Cmc4 (C-X9-C motif containing 4), Rattus norvegicus

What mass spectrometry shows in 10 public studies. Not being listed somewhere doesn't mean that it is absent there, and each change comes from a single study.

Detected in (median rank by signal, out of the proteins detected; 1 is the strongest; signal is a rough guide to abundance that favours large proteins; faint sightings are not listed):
• medial prefrontal cortex [rank 2400 of 4500 (1 study)]
• hippocampus [rank 3000 of 5600 (3 studies, 2300 to 5700)]
• cerebral cortex [rank 2600 of 3900 (1 study)]
• liver [rank 2700 of 4100 (1 study)]
• submandibular gland [rank 3000 of 4700 (1 study)]
• neurointermediate lobe of pituitary [rank 3900 of 7000 (1 study)]
• nucleus accumbens [rank 3700 of 5900 (2 studies, 2400 to 4900)]
• bone marrow mesenchymal stromal cells [rank 4300 of 7300 (1 study)]

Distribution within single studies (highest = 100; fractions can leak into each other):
• angiotumoroids 100, tumor cell spheroids 43, microvascular fragment spheroids 41

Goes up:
• angiotumoroid (tumor cells plus microvascular fragments) vs tumor cell spheroid — angiotumoroids of primary rat breast tumor cells co-cultured with adipose-derived microvascular fragments in low-attachment culture vs spheroids of primary rat breast tumor cells grown in low-attachment culture — 2.1× (n=4)
• angiotumoroid (tumor cells plus microvascular fragments) vs microvascular fragment spheroid — angiotumoroids of primary rat breast tumor cells co-cultured with adipose-derived microvascular fragments in low-attachment culture vs spheroids of rat adipose-derived microvascular fragments grown in low-attachment culture — 2.4× (n=4)